Title: truB – tRNA pseudouridine synthase B in Pseudomonas putida

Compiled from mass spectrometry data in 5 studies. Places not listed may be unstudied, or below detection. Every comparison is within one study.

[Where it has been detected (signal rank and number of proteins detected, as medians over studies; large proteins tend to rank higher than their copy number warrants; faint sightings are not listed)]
cultured cells — rank 700 of 2600 (5 studies, 400 to 1200)

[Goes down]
30 mM NaF vs no NaF in PP_3125 deletion — Pseudomonas putida KT2440 cells in early exponential growth — 2.3-fold (n=3)
0.2 mM NaF vs no NaF in crcB deletion — Pseudomonas putida KT2440 cells in early exponential growth — 1.7-fold (n=3)